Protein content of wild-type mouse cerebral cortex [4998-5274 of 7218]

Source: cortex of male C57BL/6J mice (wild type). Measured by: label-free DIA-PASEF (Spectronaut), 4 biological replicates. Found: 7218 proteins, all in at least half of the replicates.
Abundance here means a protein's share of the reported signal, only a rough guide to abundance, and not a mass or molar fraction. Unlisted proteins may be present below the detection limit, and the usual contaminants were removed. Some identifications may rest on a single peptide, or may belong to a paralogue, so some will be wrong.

4998. Aida (Axin interactor, dorsalization-associated protein) [Q8C4Q6] [18 ppm]
4999. Psd2 (PH and SEC7 domain-containing protein 2) [Q6P1I6] [18 ppm]
5000. Mdga1 (MAM domain-containing glycosylphosphatidylinositol anchor protein 1) [Q0PMG2] [18 ppm]
5001. Spns1 (Protein spinster homolog 1) [Q8R0G7] [18 ppm]
5002. Ptbp3 (Polypyrimidine tract-binding protein 3) [Q8BHD7] [18 ppm]
5003. Ilvbl (2-hydroxyacyl-CoA lyase 2) [Q8BU33] [18 ppm]
5004. Dap (Death-associated protein 1) [Q91XC8] [18 ppm]
5005. Astn2 (Astrotactin-2) [Q80Z10] [18 ppm]
5006. Erf (ETS domain-containing transcription factor ERF) [P70459] [18 ppm]
5007. Cpne9 (Isoform of Q1RLL3, Copine-9) [A0A0R4J0J1] [18 ppm]
5008. Pik3r2 (Phosphatidylinositol 3-kinase regulatory subunit beta) [O08908] [18 ppm]
5009. Mon1b (Vacuolar fusion protein MON1 homolog B) [Q8BMQ8] [18 ppm]
5010. Fam20b (Glycosaminoglycan xylosylkinase) [Q8VCS3] [18 ppm]
5011. Otud4 (OTU domain-containing protein 4) [B2RRE7] [18 ppm]
5012. Txndc15 (Thioredoxin domain-containing protein 15) [Q6P6J9] [18 ppm]
5013. Cdc26 (Anaphase-promoting complex subunit CDC26) [Q99JP4] [18 ppm]
5014. Bace1 (Beta-secretase 1) [P56818] [18 ppm]
5015. Cobl (Protein cordon-bleu) [Q5NBX1] [18 ppm]
5016. Adarb1 (Double-stranded RNA-specific editase 1) [Q91ZS8] [18 ppm]
5017. Tbc1d25 (Isoform of A1A5B6, TBC1 domain family member 25) [E9PWX7] [18 ppm]
5018. Hmbs (Porphobilinogen deaminase) [P22907] [18 ppm]
5019. Pofut2 (GDP-fucose protein O-fucosyltransferase 2) [Q8VHI3] [18 ppm]
5020. Aar2 (Protein AAR2 homolog) [Q9D2V5] [18 ppm]
5021. Lrrc20 (Leucine-rich repeat-containing protein 20) [Q8CI70] [18 ppm]
5022. Prpf40a (Pre-mRNA-processing factor 40 homolog A) [Q9R1C7] [18 ppm]
5023. Dhtkd1 (2-oxoadipate dehydrogenase complex component E1) [A2ATU0] [18 ppm]
5024. Pars2 (Probable proline--tRNA ligase, mitochondrial) [Q8CFI5] [18 ppm]
5025. Lmbrd1 (Lysosomal cobalamin transport escort protein LMBD1) [Q8K0B2] [18 ppm]
5026. F8a1 (40-kDa huntingtin-associated protein) [Q00558] [18 ppm]
5027. Med9 (Mediator of RNA polymerase II transcription subunit 9) [Q8VCS6] [18 ppm]
5028. Pcdhac2 (Protocadherin alpha C2) [Q91Y09] [18 ppm]
5029. Gm14744 (Predicted gene 14744) [B1AVU4] [18 ppm, detected in 2 of 4]
5030. Plcb4 (1-phosphatidylinositol 4,5-bisphosphate phosphodiesterase) [Q91UZ1] [18 ppm]
5031. Fhip1b (FHF complex subunit HOOK-interacting protein 1B) [Q3U2I3] [18 ppm]
5032. Slc7a3 (Cationic amino acid transporter 3) [P70423] [18 ppm, detected in 3 of 4]
5033. Ctnnbl1 (Beta-catenin-like protein 1) [Q9CWL8] [18 ppm]
5034. Gm42517 (Predicted gene 42517) [A0A1Y7VLQ2] [18 ppm]
5035. Csmd3 (CUB and sushi domain-containing protein 3) [Q80T79] [18 ppm]
5036. Ngly1 (Peptide-N(4)-(N-acetyl-beta-glucosaminyl)asparagine amidase) [Q9JI78] [18 ppm]
5037. Mrpl32 (Large ribosomal subunit protein bL32m) [Q9DCI9] [18 ppm]
5038. Nectin3 (Nectin-3) [Q9JLB9] [18 ppm]
5039. Elp6 (Elongator complex protein 6) [Q8BK75] [18 ppm]
5040. Dnajc17 (DnaJ homolog subfamily C member 17) [Q91WT4] [18 ppm]
5041. Ubap2 (Ubiquitin-associated protein 2) [Q91VX2] [18 ppm]
5042. Arb2a (Cotranscriptional regulator ARB2A) [Q3TNH5] [18 ppm, detected in 3 of 4]
5043. Eif2b3 (Eukaryotic translation initiation factor 2B, subunit 3) [B1AUN2] [18 ppm]
5044. Atxn1 (Ataxin-1) [P54254] [18 ppm]
5045. Mllt11 (Protein AF1q) [P97783] [18 ppm]
5046. Znf365 (Protein ZNF365) [Q8BG89] [18 ppm]
5047. S100a4 (Protein S100-A4) [P07091] [18 ppm]
5048. Atxn3 (Ataxin-3) [Q9CVD2] [18 ppm]
5049. Tm2d2 (TM2 domain-containing protein 2) [Q8R0I4] [18 ppm]
5050. Rps6kc1 (Ribosomal protein S6 kinase delta-1) [Q8BLK9] [18 ppm]
5051. Arhgap10 (Rho GTPase-activating protein 10) [Q6Y5D8] [18 ppm, detected in 3 of 4]
5052. Dagla (Diacylglycerol lipase-alpha) [Q6WQJ1] [18 ppm]
5053. Abhd10 (Palmitoyl-protein thioesterase ABHD10, mitochondrial) [Q6PE15] [18 ppm]
5054. Lsm7 (U6 snRNA-associated Sm-like protein LSm7) [Q9CQQ8] [18 ppm]
5055. Isoc2a (Isochorismatase domain-containing protein 2A) [P85094] [18 ppm]
5056. Fam118a (Protein FAM118A) [Q91YN1] [18 ppm]
5057. Katnb1 (Katanin p80 WD40 repeat-containing subunit B1) [Q8BG40] [18 ppm]
5058. Anapc7 (Anaphase-promoting complex subunit 7) [Q9WVM3] [18 ppm]
5059. Ift46 (Intraflagellar transport protein 46 homolog) [Q9DB07] [18 ppm, detected in 3 of 4]
5060. Exosc4 (Exosome complex component RRP41) [Q921I9] [18 ppm]
5061. Ipo11 (Importin-11) [Q8K2V6] [18 ppm]
5062. Flad1 (FAD synthase) [Q8R123] [18 ppm]
5063. Mpdz (Multiple PDZ domain protein) [Q8VBX6] [18 ppm]
5064. Sash1 (Isoform of P59808, SAM and SH3 domain-containing protein 1) [F8VQK5] [18 ppm]
5065. Zfr (Zinc finger RNA-binding protein) [O88532] [18 ppm]
5066. Trmt6 (tRNA (adenine(58)-N(1))-methyltransferase non-catalytic subunit TRM6) [Q8CE96] [18 ppm]
5067. Rab3ip (Isoform of Q68EF0, RAB3A interacting protein, isoform CRA_b) [A0A1W2P7K6] [18 ppm]
5068. Jph4 (Junctophilin-4) [Q80WT0] [18 ppm]
5069. Orai2 (Protein orai-2) [Q8BH10] [18 ppm]
5070. Srsf11 (Serine/arginine-rich-splicing factor 11) [E9Q6E5] [18 ppm]
5071. Wdtc1 (WD and tetratricopeptide repeats protein 1) [Q80ZK9] [18 ppm]
5072. Enpep (Glutamyl aminopeptidase) [P16406] [18 ppm]
5073. Men1 (Menin) [O88559] [18 ppm, detected in 3 of 4]
5074. Mtr (Methionine synthase) [A6H5Y3] [18 ppm]
5075. Rapgef1 (Isoform of Q3UHC1, Rap guanine nucleotide exchange factor (GEF) 1) [Q3UGX8] [18 ppm]
5076. Adam9 (Disintegrin and metalloproteinase domain-containing protein 9) [Q61072] [18 ppm]
5077. Zfyve21 (Zinc finger FYVE domain-containing protein 21) [Q8VCM3] [18 ppm]
5078. Radil (Ras-associating and dilute domain-containing protein) [Q69Z89] [18 ppm]
5079. 4933434E20Rik (Isoform of Q8R092, RIKEN cDNA 4933434E20 gene) [H7BX33] [18 ppm, detected in 3 of 4]
5080. Dennd4a (DENN/MADD domain-containing 4A) [E9Q8V6] [18 ppm]
5081. Arhgef12 (Rho guanine nucleotide exchange factor 12) [Q8R4H2] [18 ppm]
5082. Fbxo45 (F-box/SPRY domain-containing protein 1) [Q8K3B1] [18 ppm]
5083. Kif13b (Kinesin family member 13B) [A0A286YCV9] [18 ppm, detected in 3 of 4]
5084. Dhrs13 (Dehydrogenase/reductase SDR family member 13) [Q5SS80] [18 ppm]
5085. Lsm2 (U6 snRNA-associated Sm-like protein LSm2) [O35900] [18 ppm]
5086. Stx4 (Syntaxin-4) [P70452] [18 ppm]
5087. Rbbp5 (Retinoblastoma-binding protein 5) [Q8BX09] [18 ppm]
5088. Shf (Isoform of Q8CG80, SH2 domain-containing adapter protein F) [A2AQ87] [18 ppm]
5089. Limch1 (LIM and calponin homology domains-containing protein 1) [Q3UH68] [18 ppm]
5090. Znrf1 (E3 ubiquitin-protein ligase ZNRF1) [Q91V17] [18 ppm]
5091. Ctdsp1 (Carboxy-terminal domain RNA polymerase II polypeptide A small phosphatase 1) [P58466] [18 ppm]
5092. Peak1 (Inactive tyrosine-protein kinase PEAK1) [Q69Z38] [18 ppm]
5093. Dapk1 (Death-associated protein kinase 1) [Q80YE7] [18 ppm]
5094. Tmem87a (Transmembrane protein 87A) [Q8BXN9] [18 ppm]
5095. Adnp (Activity-dependent neuroprotector homeobox protein) [Q9Z103] [18 ppm]
5096. Tlcd4 (TLC domain-containing protein 4) [Q8CGF5] [18 ppm]
5097. Tenm3 (Teneurin-3) [Q9WTS6] [18 ppm]
5098. Tpr (Isoform of F6ZDS4, Nuclear pore complex-associated intranuclear coiled-coil protein TPR) [Q7M739] [18 ppm]
5099. Lrfn1 (Leucine-rich repeat and fibronectin type III domain-containing protein 1) [Q2WF71] [18 ppm]
5100. Tmem41b (Transmembrane protein 41B) [Q8K1A5] [18 ppm]
5101. Saraf (Store-operated calcium entry-associated regulatory factor) [Q8R3Q0] [18 ppm]
5102. Mast1 (Microtubule-associated serine/threonine-protein kinase 1) [Q9R1L5] [18 ppm]
5103. Ica1l (Islet cell autoantigen 1-like protein) [Q3TY65] [18 ppm]
5104. Akt2 (RAC-beta serine/threonine-protein kinase) [Q60823] [18 ppm]
5105. Slc6a2 (Sodium-dependent noradrenaline transporter) [O55192] [18 ppm]
5106. Zfand2b (AN1-type zinc finger protein 2B) [Q91X58] [18 ppm]
5107. Mta2 (Metastasis-associated protein MTA2) [Q9R190] [18 ppm]
5108. Wdr17 (WD repeat domain 17) [E9Q271] [18 ppm]
5109. Ptar1 (Protein prenyltransferase alpha subunit repeat-containing 1) [E9QAB6] [18 ppm]
5110. Spock2 (Testican-2) [Q9ER58] [18 ppm]
5111. Mindy1 (Ubiquitin carboxyl-terminal hydrolase MINDY-1) [Q76LS9] [18 ppm]
5112. Tnfrsf21 (Tumor necrosis factor receptor superfamily member 21) [Q9EPU5] [18 ppm]
5113. Ubac1 (Ubiquitin-associated domain-containing protein 1) [Q8VDI7] [18 ppm]
5114. Ikbkg (NF-kappa-B essential modulator) [O88522] [18 ppm]
5115. Cntn4 (Contactin-4) [Q69Z26] [18 ppm]
5116. Phka1 (Phosphorylase b kinase regulatory subunit alpha, skeletal muscle isoform) [P18826] [18 ppm]
5117. Akap1 (A-kinase anchor protein 1, mitochondrial) [O08715] [18 ppm]
5118. Ttbk1 (Tau-tubulin kinase 1) [Q6PCN3] [18 ppm]
5119. Ddrgk1 (DDRGK domain-containing protein 1) [Q80WW9] [18 ppm]
5120. Syap1 (Synapse-associated protein 1) [Q9D5V6] [18 ppm]
5121. Spg21 (Maspardin) [Q9CQC8] [18 ppm]
5122. Ttyh2 (Protein tweety homolog 2) [Q3TH73] [18 ppm]
5123. Arl5a (ADP-ribosylation factor-like protein 5A) [Q80ZU0] [18 ppm]
5124. Scly (Selenocysteine lyase) [Q9JLI6] [18 ppm]
5125. Fbxo4 (F-box only protein 4) [Q8CHQ0] [18 ppm]
5126. Anapc2 (Anaphase-promoting complex subunit 2) [Q8BZQ7] [18 ppm]
5127. Ddi2 (Protein DDI1 homolog 2) [A2ADY9] [18 ppm]
5128. Arhgef17 (Rho guanine nucleotide exchange factor 17) [Q80U35] [18 ppm]
5129. Pdlim3 (PDZ and LIM domain protein 3) [O70209] [18 ppm, detected in 3 of 4]
5130. Pdlim5 (PDZ and LIM domain protein 5) [Q8CI51] [18 ppm]
5131. Commd5 (Isoform of Q8R395, COMM domain-containing protein 5) [A0A0R4J0U7] [18 ppm]
5132. S100a6 (Protein S100-A6) [P14069] [18 ppm, detected in 3 of 4]
5133. Fcsk (L-fucose kinase) [Q7TMC8] [18 ppm]
5134. Pxn (Paxillin) [Q8VI36] [18 ppm]
5135. Usp15 (Ubiquitin carboxyl-terminal hydrolase 15) [Q8R5H1] [18 ppm]
5136. Cbln1 (Cerebellin-1) [Q9R171] [18 ppm]
5137. Foxred1 (FAD-dependent oxidoreductase domain-containing protein 1) [Q3TQB2] [18 ppm]
5138. Smarcd3 (SWI/SNF-related matrix-associated actin-dependent regulator of chromatin subfamily D member 3) [Q6P9Z1] [18 ppm, detected in 3 of 4]
5139. Ighg2b (Isoform of P01867, Immunoglobulin heavy constant gamma 2B) [A0A075B5P3] [18 ppm, detected in 3 of 4]
5140. Rasa1 (RAS p21 protein activator 1) [E9PYG6] [18 ppm]
5141. Fn1 (Isoform of P11276, Fibronectin) [A0A087WR50] [18 ppm]
5142. Washc4 (WASH complex subunit 4) [Q3UMB9] [18 ppm]
5143. Kif1b (Kinesin-like protein KIF1B) [Q60575] [18 ppm]
5144. Tns3 (Tensin-3) [Q5SSZ5] [17 ppm]
5145. Deptor (DEP domain-containing mTOR-interacting protein) [Q570Y9] [17 ppm]
5146. Lpcat1 (Lysophosphatidylcholine acyltransferase 1) [Q3TFD2] [17 ppm]
5147. Pnma8b (PNMA family member 8B) [G3X9N3] [17 ppm]
5148. Polr2b (DNA-directed RNA polymerase II subunit RPB2) [Q8CFI7] [17 ppm]
5149. N4bp1 (NEDD4-binding protein 1) [Q6A037] [17 ppm]
5150. Tram1l1 (Translocating chain-associated membrane protein 1-like 1) [Q8QZR0] [17 ppm]
5151. Pla2g7 (Platelet-activating factor acetylhydrolase) [Q60963] [17 ppm]
5152. Hapln3 (Hyaluronan and proteoglycan link protein 3) [Q80WM5] [17 ppm]
5153. Plekha1 (Pleckstrin homology domain-containing family A member 1) [Q8BUL6] [17 ppm]
5154. Commd9 (COMM domain-containing protein 9) [Q8K2Q0] [17 ppm]
5155. Samd4b (Protein Smaug homolog 2) [Q80XS6] [17 ppm]
5156. Snx9 (Sorting nexin-9) [Q91VH2] [17 ppm]
5157. Dnajc10 (DnaJ homolog subfamily C member 10) [Q9DC23] [17 ppm]
5158. Zfp94 (Zinc finger protein 94) [E9Q6Y4] [17 ppm, detected in 2 of 4]
5159. Galnt16 (Polypeptide N-acetylgalactosaminyltransferase 16) [Q9JJ61] [17 ppm]
5160. Cnih1 (Isoform of O35372, Protein cornichon homolog 1) [D6RGU4] [17 ppm]
5161. Ogfod2 (2-oxoglutarate and iron-dependent oxygenase domain-containing protein 2) [Q9CQ04] [17 ppm]
5162. Mapda (N6-Methyl-AMP deaminase) [Q80SY6] [17 ppm]
5163. Noct (Nocturnin) [O35710] [17 ppm]
5164. Nwd1 (NACHT domain- and WD repeat-containing protein 1) [A6H603] [17 ppm, detected in 3 of 4]
5165. Med14 (Mediator of RNA polymerase II transcription subunit 14) [A2ABV5] [17 ppm, detected in 3 of 4]
5166. Mfn1 (Mitofusin-1) [Q811U4] [17 ppm]
5167. Krt8 (Keratin, type II cytoskeletal 8) [P11679] [17 ppm, detected in 2 of 4]
5168. Rpa1 (Replication protein A 70 kDa DNA-binding subunit) [Q8VEE4] [17 ppm]
5169. Drp2 (Dystrophin-related protein 2) [Q05AA6] [17 ppm]
5170. Zw10 (Centromere/kinetochore protein zw10 homolog) [O54692] [17 ppm]
5171. Pcm1 (Pericentriolar material 1 protein) [Q9R0L6] [17 ppm]
5172. Thra (Isoform of P63058, Thyroid hormone receptor alpha) [A0A0R4J1R8] [17 ppm]
5173. Mrpl43 (Large ribosomal subunit protein mL43) [Q99N89] [17 ppm]
5174. Nolc1 (Nucleolar and coiled-body phosphoprotein 1) [E9Q5C9] [17 ppm]
5175. Cert1 (Ceramide transfer protein) [Q9EQG9] [17 ppm]
5176. Lpp (Lipoma-preferred partner homolog) [Q8BFW7] [17 ppm]
5177. Ppip5k1 (Inositol hexakisphosphate and diphosphoinositol-pentakisphosphate kinase 1) [A2ARP1] [17 ppm]
5178. Tmem259 (Membralin) [Q8CIV2] [17 ppm]
5179. Nudt18 (8-oxo-dGDP phosphatase NUDT18) [Q3U2V3] [17 ppm]
5180. Celf6 (CUGBP Elav-like family member 6) [Q7TN33] [17 ppm]
5181. Pygl (Glycogen phosphorylase, liver form) [Q9ET01] [17 ppm]
5182. Spag1 (Sperm-associated antigen 1) [Q80ZX8] [17 ppm]
5183. Etnppl (Ethanolamine-phosphate phospho-lyase) [Q8BWU8] [17 ppm]
5184. Nek9 (Serine/threonine-protein kinase Nek9) [Q8K1R7] [17 ppm]
5185. Itih5 (Inter-alpha-trypsin inhibitor heavy chain H5) [Q8BJD1] [17 ppm]
5186. Rgs9 (Regulator of G-protein signaling 9) [O54828] [17 ppm]
5187. Iqcb1 (IQ calmodulin-binding motif-containing protein 1) [Q8BP00] [17 ppm]
5188. Q3TQI7 (Splicing factor C9orf78 homolog) [17 ppm]
5189. Sppl2a (Signal peptide peptidase-like 2A) [Q9JJF9] [17 ppm, detected in 3 of 4]
5190. Dcaf11 (DDB1- and CUL4-associated factor 11) [Q91VU6] [17 ppm]
5191. Bbs5 (BBSome complex member BBS5) [Q9CZQ9] [17 ppm]
5192. Tenm1 (Teneurin-1) [Q9WTS4] [17 ppm]
5193. Ankmy2 (Ankyrin repeat and MYND domain-containing protein 2) [Q3TPE9] [17 ppm]
5194. Rufy1 (RUN and FYVE domain-containing protein 1) [Q8BIJ7] [17 ppm]
5195. Wasf2 (Actin-binding protein WASF2) [Q8BH43] [17 ppm]
5196. Thoc6 (THO complex subunit 6 homolog) [Q5U4D9] [17 ppm, detected in 3 of 4]
5197. Psmd10 (26S proteasome non-ATPase regulatory subunit 10) [Q9Z2X2] [17 ppm]
5198. Selenom (Selenoprotein M) [Q8VHC3] [17 ppm]
5199. Ptk7 (Inactive tyrosine-protein kinase 7) [Q8BKG3] [17 ppm]
5200. Tbc1d15 (TBC1 domain family member 15) [Q9CXF4] [17 ppm]
5201. Parvb (Beta-parvin) [Q9ES46] [17 ppm]
5202. Xpr1 (Solute carrier family 53 member 1) [Q9Z0U0] [17 ppm]
5203. S100a16 (Protein S100-A16) [Q9D708] [17 ppm]
5204. Dmap1 (DNA methyltransferase 1-associated protein 1) [Q9JI44] [17 ppm, detected in 3 of 4]
5205. Dkk3 (Dickkopf-related protein 3) [Q9QUN9] [17 ppm]
5206. Ppp1r37 (Protein phosphatase 1 regulatory subunit 37) [Q8BKR5] [17 ppm]
5207. Mrto4 (mRNA turnover protein 4 homolog) [Q9D0I8] [17 ppm]
5208. Gca (Grancalcin) [Q8VC88] [17 ppm]
5209. Iqgap2 (Ras GTPase-activating-like protein IQGAP2) [Q3UQ44] [17 ppm]
5210. Ano8 (Anoctamin-8) [Q6PB70] [17 ppm]
5211. Steap3 (Metalloreductase STEAP3) [Q8CI59] [17 ppm, detected in 3 of 4]
5212. Tmem151a (Transmembrane protein 151A) [Q6GQT5] [17 ppm]
5213. Ccn3 (CCN family member 3) [Q64299] [17 ppm]
5214. Lrrc8d (Volume-regulated anion channel subunit LRRC8D) [Q8BGR2] [17 ppm]
5215. Rsl1d1 (Ribosomal L1 domain-containing protein 1) [Q8BVY0] [17 ppm]
5216. Eif2d (Eukaryotic translation initiation factor 2D) [Q61211] [17 ppm, detected in 3 of 4]
5217. Rmdn2 (Regulator of microtubule dynamics protein 2) [Q8BSE0] [17 ppm]
5218. Ephb6 (Ephrin type-B receptor 6) [O08644] [17 ppm]
5219. Pdlim4 (PDZ and LIM domain protein 4) [P70271] [17 ppm]
5220. Ankrd34b (Ankyrin repeat domain-containing protein 34B) [Q3UUF8] [17 ppm]
5221. Znf385b (Zinc finger protein 385B) [Q8BXJ8] [17 ppm]
5222. Thoc1 (THO complex subunit 1) [Q8R3N6] [17 ppm]
5223. Egfr (Epidermal growth factor receptor) [Q01279] [17 ppm]
5224. Kcnn2 (Small conductance calcium-activated potassium channel protein 2) [P58390] [17 ppm]
5225. Rbm6 (RNA-binding motif protein 6) [S4R1W5] [17 ppm]
5226. Phldb1 (Pleckstrin homology-like domain family B member 1) [Q6PDH0] [17 ppm]
5227. Zwint (Outer kinetochore KNL1 complex subunit ZWINT) [Q9CQU5] [17 ppm]
5228. Nelfa (Negative elongation factor A) [Q8BG30] [17 ppm]
5229. Mrpl55 (Large ribosomal subunit protein mL55) [Q9CZ83] [17 ppm]
5230. Tiam1 (Isoform of Q60610, T-cell lymphoma invasion and metastasis 1) [G3UWG2] [17 ppm]
5231. Abtb3 (Ankyrin repeat- and BTB/POZ domain-containing protein 3) [Q6GQW0] [17 ppm]
5232. Mark4 (MAP/microtubule affinity-regulating kinase 4) [Q8CIP4] [17 ppm]
5233. Cc2d1b (Coiled-coil and C2 domain-containing protein 1B) [Q8BRN9] [17 ppm]
5234. Snf8 (Vacuolar-sorting protein SNF8) [Q9CZ28] [17 ppm]
5235. Alg11 (GDP-Man:Man(3)GlcNAc(2)-PP-Dol alpha-1,2-mannosyltransferase) [Q3TZM9] [17 ppm]
5236. Fhip2b (FHF complex subunit HOOK-interacting protein 2B) [Q80YR2] [17 ppm, detected in 3 of 4]
5237. Chmp2b (Charged multivesicular body protein 2b) [Q8BJF9] [17 ppm]
5238. Ptprk (Receptor-type tyrosine-protein phosphatase kappa) [P35822] [17 ppm]
5239. Fubp3 (Isoform of Q3TIX6, Far upstream element (FUSE)-binding protein 3) [A2AJ72] [17 ppm]
5240. Utrn (Utrophin) [E9Q6R7] [17 ppm]
5241. Slc35b1 (Solute carrier family 35 member B1) [P97858] [17 ppm]
5242. Mfge8 (Lactadherin) [P21956] [17 ppm]
5243. Pou3f3 (POU domain, class 3, transcription factor 3) [P31361] [17 ppm, detected in 3 of 4]
5244. Scrib (Protein scribble homolog) [Q80U72] [17 ppm]
5245. Mrps36 (Isoform of Q9CQX8, 28S ribosomal protein S36, mitochondrial) [Q9D6T9] [17 ppm]
5246. Rnf112 (RING finger protein 112) [Q96DY5] [17 ppm]
5247. Zcchc17 (Zinc finger CCHC domain-containing protein 17) [Q9ESX4] [17 ppm]
5248. Znf512 (Zinc finger protein 512) [Q69Z99] [17 ppm]
5249. Atg16l1 (Autophagy-related protein 16-1) [Q8C0J2] [17 ppm]
5250. Pcif1 (mRNA (2'-O-methyladenosine-N(6)-)-methyltransferase) [P59114] [17 ppm]
5251. Rock1 (Rho-associated protein kinase 1) [P70335] [17 ppm]
5252. Psen1 (Presenilin-1) [P49769] [17 ppm]
5253. Nhsl3 (NHS-like protein 3) [A2A7S8] [17 ppm]
5254. Itga3 (Integrin alpha-3) [Q62470] [17 ppm]
5255. Ttc3 (Isoform of O88196, E3 ubiquitin-protein ligase TTC3) [G5E8T2] [17 ppm]
5256. Nucb2 (Nucleobindin-2) [P81117] [17 ppm]
5257. Prkab1 (5'-AMP-activated protein kinase subunit beta-1) [Q9R078] [17 ppm]
5258. Rb1cc1 (RB1-inducible coiled-coil protein 1) [Q9ESK9] [17 ppm]
5259. Zdhhc2 (Palmitoyltransferase ZDHHC2) [P59267] [17 ppm, detected in 3 of 4]
5260. Kbtbd2 (Kelch repeat and BTB domain-containing protein 2) [G3X9X1] [17 ppm]
5261. Sart3 (Spliceosome associated factor 3, U4/U6 recycling protein) [Q9JLI8] [17 ppm]
5262. Des (Desmin) [P31001] [17 ppm, detected in 3 of 4]
5263. Nme7 (Nucleoside diphosphate kinase homolog 7) [Q9QXL8] [17 ppm]
5264. Mkrn2 (E3 ubiquitin-protein ligase makorin-2) [Q9ERV1] [17 ppm]
5265. Pcmtd1 (Protein-L-isoaspartate O-methyltransferase domain-containing protein 1) [P59913] [17 ppm]
5266. Tac3 (Tachykinin-3) [P55099] [17 ppm]
5267. Vma22 (Vacuolar ATPase assembly protein VMA22) [Q8VE99] [17 ppm]
5268. Ampd3 (AMP deaminase 3) [O08739] [17 ppm]
5269. Plekhg5 (Pleckstrin homology domain-containing family G member 5) [Q66T02] [17 ppm]
5270. Arhgef10l (Rho guanine nucleotide exchange factor 10-like protein) [A2AWP8] [17 ppm]
5271. U2af1l4 (Splicing factor U2AF 26 kDa subunit) [Q8BGJ9] [17 ppm]
5272. Taok3 (Serine/threonine-protein kinase TAO3) [Q8BYC6] [17 ppm]
5273. Tdrd7 (Tudor domain-containing protein 7) [Q8K1H1] [17 ppm]
5274. Rin1 (Isoform of Q921Q7, Ras and Rab interactor 1) [A0A2C9F2A2] [17 ppm]